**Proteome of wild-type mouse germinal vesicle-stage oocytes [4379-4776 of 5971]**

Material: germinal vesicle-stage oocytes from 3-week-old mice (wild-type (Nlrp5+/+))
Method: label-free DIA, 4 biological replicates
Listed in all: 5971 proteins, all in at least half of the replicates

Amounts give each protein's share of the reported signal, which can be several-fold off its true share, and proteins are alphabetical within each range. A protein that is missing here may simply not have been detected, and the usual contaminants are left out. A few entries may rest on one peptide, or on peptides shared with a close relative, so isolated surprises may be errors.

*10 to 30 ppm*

| gene | protein id | protein name |
| --- | --- | --- |
| Abitram | Q80ZQ9 | Protein Abitram |
| Abtb2 | Q7TQI7 | Ankyrin repeat and BTB/POZ domain-containing protein 2 |
| Acap2 | Q6ZQK5 | Arf-GAP with coiled-coil, ANK repeat and PH domain-containing protein 2 |
| Agap1 | Q8BXK8 | Arf-GAP with GTPase, ANK repeat and PH domain-containing protein 1 |
| Akt1 | P31750 | RAC-alpha serine/threonine-protein kinase |
| Aldh1a7 | O35945 | Aldehyde dehydrogenase, cytosolic 1 |
| Aldob | Q91Y97 | Fructose-bisphosphate aldolase B |
| Alg11 | Q3TZM9 | GDP-Man:Man(3)GlcNAc(2)-PP-Dol alpha-1,2-mannosyltransferase |
| Als2 | Q920R0 | Alsin |
| Ank3 | G5E8K5 | Ankyrin-3 |
| Apbb2 | Q9DBR4 | Amyloid beta precursor protein binding family B member 2 |
| Aph1c | Q9DCZ9 | Putative gamma-secretase subunit APH-1C |
| Apoe | P08226 | Apolipoprotein E |
| Arhgap29 | Q8CGF1 | Rho GTPase-activating protein 29 |
| Arhgef10l | A2AWP8 | Rho guanine nucleotide exchange factor 10-like protein |
| Arhgef12 | Q8R4H2 | Rho guanine nucleotide exchange factor 12 |
| Arid2 | E9Q7E2 | AT-rich interactive domain-containing protein 2 |
| Asns | Q61024 | Asparagine synthetase [glutamine-hydrolyzing] |
| Atad2 | Q8CDM1 | ATPase family AAA domain-containing protein 2 |
| Atg2b | Q80XK6 | Autophagy-related protein 2 homolog B |
| Atrx | Q61687 | Transcriptional regulator ATRX |
| Atxn10 | P28658 | Ataxin-10 |
| Aup1 | P70295 | Lipid droplet-regulating VLDL assembly factor AUP1 |
| B2m | P01887 | Beta-2-microglobulin |
| Bag1 | Q60739 | BAG family molecular chaperone regulator 1 |
| Bak1 | O08734 | Bcl-2 homologous antagonist/killer |
| Bcas2 | Q9D287 | Pre-mRNA-splicing factor SPF27 |
| Bcl2l1 | Q64373 | Bcl-2-like protein 1 |
| Bcs1l | Q9CZP5 | Mitochondrial chaperone BCS1 |
| Bet1 | O35623 | BET1 homolog |
| Birc2 | Q62210 | Baculoviral IAP repeat-containing protein 2 |
| Bltp1 | A2AAE1 | Bridge-like lipid transfer protein family member 1 |
| Bltp2 | Q5SYL3 | Bridge-like lipid transfer protein family member 2 |
| Bri3 | P28662 | Membrane protein BRI3 |
| Bri3bp | Q8BXV2 | BRI3-binding protein |
| Brsk1 | Q5RJI5 | Serine/threonine-protein kinase BRSK1 |
| Btbd10 | Q80X66 | BTB/POZ domain-containing protein 10 |
| Bud31 | Q6PGH1 | Protein BUD31 homolog |
| Ca1 | P13634 | Carbonic anhydrase 1 |
| Cacna2d2 | Q6PHS9 | Voltage-dependent calcium channel subunit alpha-2/delta-2 |
| Carmil2 | Q3V3V9 | Capping protein, Arp2/3 and myosin-I linker protein 2 |
| Cbll1 | Q9JIY2 | E3 ubiquitin-protein ligase Hakai |
| Ccdc47 | Q9D024 | PAT complex subunit CCDC47 |
| Ccdc61 | Q3UJV1 | Centrosomal protein CCDC61 |
| Ccdc97 | Q9DBT3 | Coiled-coil domain-containing protein 97 |
| Ccm2 | Q8K2Y9 | Cerebral cavernous malformations protein 2 homolog |
| Ccnb2 | P30276 | G2/mitotic-specific cyclin-B2 |
| Cd82 | P40237 | CD82 antigen |
| Cdk5rap2 | Q8K389 | CDK5 regulatory subunit-associated protein 2 |
| Cdkn1b | P46414 | Cyclin-dependent kinase inhibitor 1B |
| Cdkn2aip | Q8BI72 | CDKN2A-interacting protein |
| Cep85 | Q8BMK0 | Centrosomal protein of 85 kDa |
| Cfap410 | Q8C6G1 | Cilia- and flagella-associated protein 410 |
| Chn1 | Q91V57 | N-chimaerin |
| Ckap2 | Q3V1H1 | Cytoskeleton-associated protein 2 |
| Cmbl | Q8R1G2 | Carboxymethylenebutenolidase homolog |
| Col13a1 | Q9R1N9 | Collagen alpha-1(XIII) chain |
| Commd4 | Q9CQ02 | COMM domain-containing protein 4 |
| Copz2 | Q9JHH9 | Coatomer subunit zeta-2 |
| Cox6c | Q9CPQ1 | Cytochrome c oxidase subunit 6C |
| Cp | Q61147 | Ceruloplasmin |
| Cpped1 | Q8BFS6 | Serine/threonine-protein phosphatase CPPED1 |
| Crls1 | Q80ZM8 | Cardiolipin synthase (CMP-forming) |
| Crot | Q9DC50 | Peroxisomal carnitine O-octanoyltransferase |
| Ctbs | Q8R242 | Di-N-acetylchitobiase |
| Ctdsp1 | P58466 | Carboxy-terminal domain RNA polymerase II polypeptide A small phosphatase 1 |
| Ctsh | P49935 | Pro-cathepsin H |
| Ctsl | P06797 | Procathepsin L |
| Cwf19l1 | Q8CI33 | CWF19-like protein 1 |
| Cygb | Q9CX80 | Cytoglobin |
| Cyp1b1 | Q64429 | Cytochrome P450 1B1 |
| Dab2ip | Q3UHC7 | Disabled homolog 2-interacting protein |
| Dag1 | Q62165 | Dystroglycan 1 |
| Dctn6 | Q9WUB4 | Dynactin subunit 6 |
| Ddx24 | Q9ESV0 | ATP-dependent RNA helicase DDX24 |
| Decr2 | Q9WV68 | Peroxisomal 2,4-dienoyl-CoA reductase [(3E)-enoyl-CoA-producing] |
| Dek | Q7TNV0 | Protein DEK |
| Denr | Q9CQJ6 | Density-regulated protein |
| Derl3 | Q9D8K3 | Derlin-3 |
| Dffa | O54786 | DNA fragmentation factor subunit alpha |
| Dhrs3 | O88876 | Short-chain dehydrogenase/reductase 3 |
| Dhrs4 | Q99LB2 | Dehydrogenase/reductase SDR family member 4 |
| Dis3 | Q9CSH3 | Exosome complex exonuclease RRP44 |
| Dis3l | Q8C0S1 | DIS3-like exonuclease 1 |
| Dlg3 | P70175 | Disks large homolog 3 |
| Dmac2l | Q9CRA7 | ATP synthase subunit s, mitochondrial |
| Dnaaf10 | Q8BGF3 | Dynein axonemal assembly factor 10 |
| Dnajc17 | Q91WT4 | DnaJ homolog subfamily C member 17 |
| Dohh | Q99LN9 | Deoxyhypusine hydroxylase |
| Dpysl5 | Q9EQF6 | Dihydropyrimidinase-related protein 5 |
| Dtd2 | Q8BHA3 | D-aminoacyl-tRNA deacylase 2 |
| Dus3l | Q91XI1 | tRNA-dihydrouridine(47) synthase [NAD(P)(+)]-like |
| Dync2i2 | Q5U4F6 | Cytoplasmic dynein 2 intermediate chain 2 |
| Eef1a2 | P62631 | Elongation factor 1-alpha 2 |
| Efnb1 | P52795 | Ephrin-B1 |
| Eif2ak3 | Q9Z2B5 | Eukaryotic translation initiation factor 2-alpha kinase 3 |
| Emc10 | Q3TAS6 | ER membrane protein complex subunit 10 |
| Emc4 | Q9CZX9 | ER membrane protein complex subunit 4 |
| Enpp4 | Q8BTJ4 | Bis(5'-adenosyl)-triphosphatase enpp4 |
| ENSEMBL:ENSBTAP00000007350 | ENSEMBL:ENSBTAP00000007350 |  |
| Eogt | Q8BYW9 | EGF domain-specific O-linked N-acetylglucosamine transferase |
| Ep300 | B2RWS6 | Histone acetyltransferase p300 |
| Epb41l1 | Q9Z2H5 | Band 4.1-like protein 1 |
| Ephb4 | P54761 | Ephrin type-B receptor 4 |
| Ephx1 | Q9D379 | Epoxide hydrolase 1 |
| Epn3 | Q91W69 | Epsin-3 |
| Ercc2 | O08811 | General transcription and DNA repair factor IIH helicase subunit XPD |
| Espn | Q9ET47 | Espin |
| Esyt3 | Q5DTI8 | Extended synaptotagmin-3 |
| Exd1 | Q8CDF7 | piRNA biogenesis protein EXD1 |
| Exoc6 | Q8R313 | Exocyst complex component 6 |
| Faap100 | A2ACJ2 | Fanconi anemia core complex-associated protein 100 |
| Fam185a | Q7TPD2 | Protein FAM185A |
| Fam234a | Q8C0Z1 | Protein FAM234A |
| Fastkd2 | Q922E6 | FAST kinase domain-containing protein 2, mitochondrial |
| Fbn2 | Q61555 | Fibrillin-2 |
| Fbxw5 | Q9QXW2 | F-box/WD repeat-containing protein 5 |
| Fchsd2 | Q3USJ8 | F-BAR and double SH3 domains protein 2 |
| Fdx2 | Q9CPW2 | Ferredoxin-2, mitochondrial |
| Fem1b | Q9Z2G0 | Protein fem-1 homolog B |
| Fhip1b | Q3U2I3 | FHF complex subunit HOOK-interacting protein 1B |
| Fhod3 | Q76LL6 | FH1/FH2 domain-containing protein 3 |
| Firrm | Q3TQQ9 | FIGNL1-interacting regulator of recombination and mitosis |
| Foxo3 | Q9WVH4 | Forkhead box protein O3 |
| Foxred1 | Q3TQB2 | FAD-dependent oxidoreductase domain-containing protein 1 |
| Fra10ac1 | Q8BP78 | Protein FRA10AC1 homolog |
| Fv4 | P11370 | Retrovirus-related Env polyprotein from Fv-4 locus |
| Gaa | P70699 | Lysosomal alpha-glucosidase |
| Gabarapl2 | P60521 | Gamma-aminobutyric acid receptor-associated protein-like 2 |
| Gar1 | Q9CY66 | H/ACA ribonucleoprotein complex subunit 1 |
| Gch1 | Q05915 | GTP cyclohydrolase 1 |
| Gemin6 | Q9CX53 | Gem-associated protein 6 |
| Gle1 | Q8R322 | mRNA export factor GLE1 |
| Gnai1 | B2RSH2 | Guanine nucleotide-binding protein G(i) subunit alpha-1 |
| Gpbp1 | Q6NXH3 | Vasculin |
| Grb14 | Q9JLM9 | Growth factor receptor-bound protein 14 |
| Grk6 | O70293 | G protein-coupled receptor kinase 6 |
| Gtf2e1 | Q9D0D5 | General transcription factor IIE subunit 1 |
| Gtf2e2 | Q9D902 | General transcription factor IIE subunit 2 |
| Gulo | P58710 | L-gulonolactone oxidase |
| H2bc1 | P70696 | Histone H2B type 1-A |
| H2bc21/H2bc26/H2bu2 | Q64524 | Histone H2B type 2-E |
| Hmbs | P22907 | Porphobilinogen deaminase |
| Hpcal1 | P62748 | Hippocalcin-like protein 1 |
| Hrg | Q9ESB3 | Histidine-rich glycoprotein |
| Htra1 | Q9R118 | Serine protease HTRA1 |
| Ice2 | Q3UZ18 | Little elongation complex subunit 2 |
| Igfbp7 | Q61581 | Insulin-like growth factor-binding protein 7 |
| Ikbkg | O88522 | NF-kappa-B essential modulator |
| Inpp5d | Q9ES52 | Phosphatidylinositol 3,4,5-trisphosphate 5-phosphatase 1 |
| IntS13 | Q8QZV7 | Integrator complex subunit 13 |
| Ints3 | Q7TPD0 | Integrator complex subunit 3 |
| Ints4 | Q8CIM8 | Integrator complex subunit 4 |
| Ints7 | Q7TQK1 | Integrator complex subunit 7 |
| Ints9 | Q8K114 | Integrator complex subunit 9 |
| Iqsec2 | Q5DU25 | IQ motif and SEC7 domain-containing protein 2 |
| Itfg1 | Q99KW9 | T-cell immunomodulatory protein |
| Itga2 | Q62469 | Integrin alpha-2 |
| Itga3 | Q62470 | Integrin alpha-3 |
| Itpr2 | Q9Z329 | Inositol 1,4,5-trisphosphate-gated calcium channel ITPR2 |
| Jam2 | Q9JI59 | Junctional adhesion molecule B |
| Jmjd7 | P0C872 | Bifunctional peptidase and (3S)-lysyl hydroxylase Jmjd7 |
| Josd2 | Q9CR30 | Josephin-2 |
| Kank2 | Q8BX02 | KN motif and ankyrin repeat domain-containing protein 2 |
| Kctd9 | Q80UN1 | BTB/POZ domain-containing protein KCTD9 |
| Klhdc4 | Q921I2 | Kelch domain-containing protein 4 |
| Klhl9 | Q6ZPT1 | Kelch-like protein 9 |
| Knstrn | Q9D9Z1 | Small kinetochore-associated protein |
| Lamc1 | P02468 | Laminin subunit gamma-1 |
| Lamp2 | P17047 | Lysosome-associated membrane glycoprotein 2 |
| Lamtor5 | Q9D1L9 | Ragulator complex protein LAMTOR5 |
| Laptm4a | Q60961 | Lysosomal-associated transmembrane protein 4A |
| Ldlrap1 | Q8C142 | Low density lipoprotein receptor adapter protein 1 |
| Lias | Q99M04 | Lipoyl synthase, mitochondrial |
| Limd1 | Q9QXD8 | LIM domain-containing protein 1 |
| Limd2 | Q8BGB5 | LIM domain-containing protein 2 |
| Lmcd1 | Q8VEE1 | LIM and cysteine-rich domains protein 1 |
| Lpar1 | P61793 | Lysophosphatidic acid receptor 1 |
| Lpin3 | Q99PI4 | Phosphatidate phosphatase LPIN3 |
| Lsr | Q99KG5 | Lipolysis-stimulated lipoprotein receptor |
| Ltv1 | Q6NSQ7 | Protein LTV1 homolog |
| Lztr1 | Q9CQ33 | Leucine-zipper-like transcriptional regulator 1 |
| Man2b1 | O09159 | Lysosomal alpha-mannosidase |
| Map3k15 | A2AQW0 | Mitogen-activated protein kinase kinase kinase 15 |
| Map3k2 | Q61083 | Mitogen-activated protein kinase kinase kinase 2 |
| Map3k6 | Q9WTR2 | Mitogen-activated protein kinase kinase kinase 6 |
| Marchf6 | Q6ZQ89 | E3 ubiquitin-protein ligase MARCHF6 |
| Marchf7 | Q9WV66 | E3 ubiquitin-protein ligase MARCHF7 |
| Mars2 | Q499X9 | Methionine--tRNA ligase, mitochondrial |
| Mast4 | Q811L6 | Microtubule-associated serine/threonine-protein kinase 4 |
| Me3 | Q8BMF3 | NADP-dependent malic enzyme, mitochondrial |
| Med23 | Q80YQ2 | Mediator of RNA polymerase II transcription subunit 23 |
| Med6 | Q921D4 | Mediator of RNA polymerase II transcription subunit 6 |
| Mettl13 | Q91YR5 | eEF1A lysine and N-terminal methyltransferase |
| Mettl2 | Q8BMK1 | tRNA N(3)-cytidine methyltransferase METTL2 |
| Mettl23 | A2AA28 | Histone-arginine methyltransferase METTL23 |
| Mfap1a/Mfap1b | C0HKD8 | Microfibrillar-associated protein 1A |
| Mff | Q6PCP5 | Mitochondrial fission factor |
| Micall2 | Q3TN34 | MICAL-like protein 2 |
| Mllt10 | O54826 | Protein AF-10 |
| Mnat1 | P51949 | CDK-activating kinase assembly factor MAT1 |
| Morc2a | Q69ZX6 | ATPase MORC2A |
| Mphosph8 | Q3TYA6 | M-phase phosphoprotein 8 |
| Mrpl15 | Q9CPR5 | Large ribosomal subunit protein uL15m |
| Mrpl32 | Q9DCI9 | Large ribosomal subunit protein bL32m |
| Mrpl47 | Q8K2Y7 | Large ribosomal subunit protein uL29m |
| Mrpl48 | Q8JZS9 | Large ribosomal subunit protein mL48 |
| Mrpl53 | Q9D1H8 | Large ribosomal subunit protein mL53 |
| Mrps12 | O35680 | Small ribosomal subunit protein uS12m |
| Mrps16 | Q9CPX7 | Small ribosomal subunit protein bS16m |
| Mrps23 | Q8VE22 | Small ribosomal subunit protein mS23 |
| Mrps25 | Q9D125 | Small ribosomal subunit protein mS25 |
| Mrps35 | Q8BJZ4 | Small ribosomal subunit protein mS35 |
| Mrps5 | Q99N87 | Small ribosomal subunit protein uS5m |
| Mrto4 | Q9D0I8 | mRNA turnover protein 4 homolog |
| Mta2 | Q9R190 | Metastasis-associated protein MTA2 |
| Mthfs | Q9D110 | 5-formyltetrahydrofolate cyclo-ligase |
| Myh14 | Q6URW6 | Myosin-14 |
| Myoc | O70624 | Myocilin |
| Nars2 | Q8BGV0 | Asparaginyl-tRNA synthetase |
| Ncapg2 | Q6DFV1 | Condensin-2 complex subunit G2 |
| Ncaph2 | Q8BSP2 | Condensin-2 complex subunit H2 |
| Ncoa1 | P70365 | Nuclear receptor coactivator 1 |
| Ndrg2 | Q9QYG0 | Protein NDRG2 |
| Ndufa3 | Q9CQ91 | NADH dehydrogenase [ubiquinone] 1 alpha subcomplex subunit 3 |
| Nefh | P19246 | Neurofilament heavy polypeptide |
| Nek4 | Q9Z1J2 | Serine/threonine-protein kinase Nek4 |
| Neurl4 | Q5NCX5 | Neuralized-like protein 4 |
| Nfu1 | Q9QZ23 | NFU1 iron-sulfur cluster scaffold homolog, mitochondrial |
| Nid2 | O88322 | Nidogen-2 |
| Nol9 | Q3TZX8 | Polynucleotide 5'-hydroxyl-kinase NOL9 |
| Nosip | Q9D6T0 | Nitric oxide synthase-interacting protein |
| Notch2 | O35516 | Neurogenic locus notch homolog protein 2 |
| Nphp1 | Q9QY53 | Nephrocystin-1 |
| Npr2 | Q6VVW5 | Atrial natriuretic peptide receptor 2 |
| Nsmce3 | Q9CPR8 | Non-structural maintenance of chromosomes element 3 homolog |
| Nt5m | Q8VCE6 | 5'(3')-deoxyribonucleotidase, mitochondrial |
| Nubp1 | Q9R060 | Cytosolic Fe-S cluster assembly factor NUBP1 |
| Nudt8 | Q9CR24 | Mitochondrial coenzyme A diphosphatase NUDT8 |
| Nup50 | Q9JIH2 | Nuclear pore complex protein Nup50 |
| Opa3 | Q505D7 | Optic atrophy 3 protein homolog |
| Orc2 | Q60862 | Origin recognition complex subunit 2 |
| Oser1 | Q9D722 | Oxidative stress-responsive serine-rich protein 1 |
| Paat | Q9D2Q3 | ATPase PAAT |
| Pafah2 | Q8VDG7 | Platelet-activating factor acetylhydrolase 2, cytoplasmic |
| Paip2b | Q91W45 | Polyadenylate-binding protein-interacting protein 2B |
| Pank1/Pank3 | Q8K4K6 | Pantothenate kinase 1 |
| Papss1 | Q60967 | Bifunctional 3'-phosphoadenosine 5'-phosphosulfate synthase 1 |
| Papss2 | O88428 | Bifunctional 3'-phosphoadenosine 5'-phosphosulfate synthase 2 |
| Pbld2 | Q9CXN7 | Phenazine biosynthesis-like domain-containing protein 2 |
| Pdcl2 | Q78Y63 | Phosducin-like protein 2 |
| Pdha2 | P35487 | Pyruvate dehydrogenase E1 component subunit alpha, testis-specific form, mitochondrial |
| Pdpn | Q62011 | Podoplanin |
| Pds5a | Q6A026 | Sister chromatid cohesion protein PDS5 homolog A |
| Pex13 | Q9D0K1 | Peroxisomal membrane protein PEX13 |
| Phf1 | Q9Z1B8 | PHD finger protein 1 |
| Phf14 | Q9D4H9 | PHD finger protein 14 |
| Phyhipl | Q8BGT8 | Phytanoyl-CoA hydroxylase-interacting protein-like |
| Pi4k2b | Q8CBQ5 | Phosphatidylinositol 4-kinase type 2-beta |
| Pja1 | O55176 | E3 ubiquitin-protein ligase Praja-1 |
| Pla2g12a | Q9EPR2 | Group XIIA secretory phospholipase A2 |
| Plekhd1 | B2RPU2 | Pleckstrin homology domain-containing family D member 1 |
| Plod3 | Q9R0E1 | Multifunctional procollagen lysine hydroxylase and glycosyltransferase LH3 |
| Plscr3 | Q9JIZ9 | Phospholipid scramblase 3 |
| Plxnb1 | Q8CJH3 | Plexin-B1 |
| Pmm1 | O35621 | Phosphomannomutase 1 |
| Pola1 | P33609 | DNA polymerase alpha catalytic subunit |
| Polg2 | Q9QZM2 | DNA polymerase subunit gamma-2 |
| Polr2j | O08740 | DNA-directed RNA polymerase II subunit RPB11 |
| Polr3c | Q9D483 | DNA-directed RNA polymerase III subunit RPC3 |
| Polr3h | Q9D2C6 | DNA-directed RNA polymerase III subunit RPC8 |
| Pomgnt2 | Q8BW41 | Protein O-linked-mannose beta-1,4-N-acetylglucosaminyltransferase 2 |
| Ppip5k1 | A2ARP1 | Inositol hexakisphosphate and diphosphoinositol-pentakisphosphate kinase 1 |
| Ppp1r10 | Q80W00 | Serine/threonine-protein phosphatase 1 regulatory subunit 10 |
| Ppp2r5a | Q6PD03 | Serine/threonine-protein phosphatase 2A 56 kDa regulatory subunit alpha isoform |
| Ppp4r2 | Q0VGB7 | Serine/threonine-protein phosphatase 4 regulatory subunit 2 |
| Prkab1 | Q9R078 | 5'-AMP-activated protein kinase subunit beta-1 |
| Prpf38a | Q4FK66 | Pre-mRNA-splicing factor 38A |
| Prpf39 | Q8K2Z2 | Pre-mRNA-processing factor 39 |
| Ptbp3 | Q8BHD7 | Polypyrimidine tract-binding protein 3 |
| Ptcd2 | Q8R3K3 | Pentatricopeptide repeat-containing protein 2, mitochondrial |
| Pten | O08586 | Phosphatidylinositol 3,4,5-trisphosphate 3-phosphatase and dual-specificity protein phosphatase PTEN |
| Ptpn13 | Q64512 | Tyrosine-protein phosphatase non-receptor type 13 |
| Ptpre | P49446 | Receptor-type tyrosine-protein phosphatase epsilon |
| Pym1 | Q8CHP5 | Partner of Y14 and mago |
| Qki | Q9QYS9 | KH domain-containing RNA-binding protein QKI |
| Qsox1 | Q8BND5 | Sulfhydryl oxidase 1 |
| Rab8b | P61028 | Ras-related protein Rab-8B |
| Rac3 | P60764 | Ras-related C3 botulinum toxin substrate 3 |
| Rad51c | Q924H5 | DNA repair protein RAD51 homolog 3 |
| Ralgps2 | Q9ERD6 | Ras-specific guanine nucleotide-releasing factor RalGPS2 |
| Rap1gap2 | Q5SVL6 | Rap1 GTPase-activating protein 2 |
| Rassf5 | Q5EBH1 | Ras association domain-containing protein 5 |
| Rbm33 | Q9CXK9 | RNA-binding protein 33 |
| Rflna | Q7TS73 | Refilin-A |
| Rgs3 | Q9DC04 | Regulator of G-protein signaling 3 |
| Rhbdd3 | Q8BP97 | Rhomboid domain-containing protein 3 |
| Rhob | P62746 | Rho-related GTP-binding protein RhoB |
| Rhog | P84096 | Rho-related GTP-binding protein RhoG |
| Ric8a | Q3TIR3 | Chaperone Ric-8A |
| Rmnd1 | Q8CI78 | Required for meiotic nuclear division protein 1 homolog |
| Rnf31 | Q924T7 | E3 ubiquitin-protein ligase RNF31 |
| Rph3a | P47708 | Rabphilin-3A |
| Rph3al | Q768S4 | Rab effector Noc2 |
| Rpia | P47968 | Ribose-5-phosphate isomerase |
| S100a10 | P08207 | Protein S100-A10 |
| Saal1 | Q9D2C2 | Protein SAAL1 |
| Safb2 | Q80YR5 | Scaffold attachment factor B2 |
| Saraf | Q8R3Q0 | Store-operated calcium entry-associated regulatory factor |
| Scel | Q9EQG3 | Sciellin |
| Secisbp2l | Q6A098 | Selenocysteine insertion sequence-binding protein 2-like |
| Sepsecs | Q6P6M7 | O-phosphoseryl-tRNA(Sec) selenium transferase |
| Setdb1 | O88974 | Histone-lysine N-methyltransferase SETDB1 |
| Sft2d3 | Q9CSV6 | Vesicle transport protein SFT2C |
| Sh2d3c | Q9QZS8 | SH2 domain-containing protein 3C |
| Shkbp1 | Q6P7W2 | SH3KBP1-binding protein 1 |
| Siae | P70665 | Sialate O-acetylesterase |
| Sigmar1 | O55242 | Sigma non-opioid intracellular receptor 1 |
| Sipa1 | P46062 | Signal-induced proliferation-associated protein 1 |
| Sirt1 | Q923E4 | NAD-dependent protein deacetylase sirtuin-1 |
| Ska3 | Q8C263 | SKA complex subunit 3 |
| Slc1a5 | P51912 | Neutral amino acid transporter B(0) |
| Slc23a2 | Q9EPR4 | Solute carrier family 23 member 2 |
| Slc25a19 | Q9DAM5 | Mitochondrial thiamine pyrophosphate carrier |
| Slc25a36 | Q922G0 | Solute carrier family 25 member 36 |
| Slc25a48 | Q8BW66 | Solute carrier family 25 member 48 |
| Slc26a2 | Q62273 | Sulfate transporter |
| Slc28a3 | Q9ERH8 | Solute carrier family 28 member 3 |
| Slc30a5 | Q8R4H9 | Proton-coupled zinc antiporter SLC30A5 |
| Slc38a5 | Q3U1J0 | Sodium-coupled neutral amino acid transporter 5 |
| Slc39a10 | Q6P5F6 | Zinc transporter ZIP10 |
| Slc41a2 | Q8BYR8 | Solute carrier family 41 member 2 |
| Slc4a1 | P04919 | Band 3 anion transport protein |
| Slc4a8 | Q8JZR6 | Electroneutral sodium bicarbonate exchanger 1 |
| Smarcc2 | Q6PDG5 | SWI/SNF complex subunit SMARCC2 |
| Smg6 | P61406 | Telomerase-binding protein EST1A |
| Smim12 | Q78RX3 | Small integral membrane protein 12 |
| Snap23 | O09044 | Synaptosomal-associated protein 23 |
| Snx16 | Q8C080 | Sorting nexin-16 |
| Sorl1 | O88307 | Sortilin-related receptor |
| Spc24 | Q9D083 | Kinetochore protein Spc24 |
| Spocd1 | B1ASB6 | SPOC domain-containing protein 1 |
| Sppl2a | Q9JJF9 | Signal peptide peptidase-like 2A |
| Spred1 | Q924S8 | Sprouty-related, EVH1 domain-containing protein 1 |
| Sptlc1 | O35704 | Serine palmitoyltransferase 1 |
| Srrm1 | Q52KI8 | Serine/arginine repetitive matrix protein 1 |
| Stard3nl | Q9DCI3 | STARD3 N-terminal-like protein |
| Stk36 | Q69ZM6 | Serine/threonine-protein kinase 36 |
| Stxbp1 | O08599 | Syntaxin-binding protein 1 |
| Stxbp4 | Q9WV89 | Syntaxin-binding protein 4 |
| Sun1 | Q9D666 | SUN domain-containing protein 1 |
| Syne1 | Q6ZWR6 | Nesprin-1 |
| Taf6l | Q8R2K4 | TAF6-like RNA polymerase II p300/CBP-associated factor-associated factor 65 kDa subunit 6L |
| Tbc1d20 | Q9D9I4 | TBC1 domain family member 20 |
| Tbck | Q8BM85 | TBC domain-containing protein kinase-like protein |
| Tcl1b1 | P56840 | Protein TCL1B1 |
| Tdp1 | Q8BJ37 | Tyrosyl-DNA phosphodiesterase 1 |
| Tex10 | Q3URQ0 | Testis-expressed protein 10 |
| Thoc2 | B1AZI6 | THO complex subunit 2 |
| Timm22 | Q9CQ85 | Mitochondrial import inner membrane translocase subunit Tim22 |
| Tmem131l | Q3U3D7 | Transmembrane protein 131-like |
| Tmem186 | Q9CR76 | Transmembrane protein 186 |
| Tmem259 | Q8CIV2 | Membralin |
| Tmem38b | Q9DAV9 | Trimeric intracellular cation channel type B |
| Tmub1 | Q9JMG3 | Transmembrane and ubiquitin-like domain-containing protein 1 |
| Tnk2 | O54967 | Activated CDC42 kinase 1 |
| Tns3 | Q5SSZ5 | Tensin-3 |
| Top1 | Q04750 | DNA topoisomerase 1 |
| Tpk1 | Q9R0M5 | Thiamine pyrophosphokinase 1 |
| Tpp1 | O89023 | Tripeptidyl-peptidase 1 |
| Tprkb | Q8QZZ7 | EKC/KEOPS complex subunit Tprkb |
| Trabd | Q99JY4 | TraB domain-containing protein |
| Trappc6b | Q9D289 | Trafficking protein particle complex subunit 6B |
| Trpc4ap | Q9JLV2 | Short transient receptor potential channel 4-associated protein |
| Tssc4 | Q9JHE7 | U5 small nuclear ribonucleoprotein TSSC4 |
| Ttc27 | Q8CD92 | Tetratricopeptide repeat protein 27 |
| Ttc7b | E9Q6P5 | Tetratricopeptide repeat protein 7B |
| Tti2 | Q8BGV4 | TELO2-interacting protein 2 |
| Tube1 | Q9D6T1 | Tubulin epsilon chain |
| Tyro3 | P55144 | Tyrosine-protein kinase receptor TYRO3 |
| Tysnd1 | Q9DBA6 | Peroxisomal leader peptide-processing protease |
| Urm1 | Q9D2P4 | Ubiquitin-related modifier 1 |
| Usp42 | B2RQC2 | Ubiquitin carboxyl-terminal hydrolase 42 |
| Vasp | P70460 | Vasodilator-stimulated phosphoprotein |
| Vps8 | Q0P5W1 | Vacuolar protein sorting-associated protein 8 homolog |
| Vrk1 | Q80X41 | Serine/threonine-protein kinase VRK1 |
| Wasf1 | Q8R5H6 | Actin-binding protein WASF1 |
| Wdfy2 | Q8BUB4 | WD repeat and FYVE domain-containing protein 2 |
| Wdr12 | Q9JJA4 | Ribosome biogenesis protein WDR12 |
| Wdr53 | Q9DB94 | WD repeat-containing protein 53 |
| Wnk3 | Q80XP9 | Serine/threonine-protein kinase WNK3 |
| Wrap73 | Q9JM98 | WD repeat-containing protein WRAP73 |
| Xrn1 | P97789 | 5'-3' exoribonuclease 1 |
| Zbtb44 | Q8R0A2 | Zinc finger and BTB domain-containing protein 44 |
| Zc3h18 | Q0P678 | Zinc finger CCCH domain-containing protein 18 |
| Zdhhc20 | Q5Y5T1 | Palmitoyltransferase ZDHHC20 |
| Zer1 | Q80ZJ6 | Protein zer-1 homolog |
| Zmiz2 | Q8CIE2 | Zinc finger MIZ domain-containing protein 2 |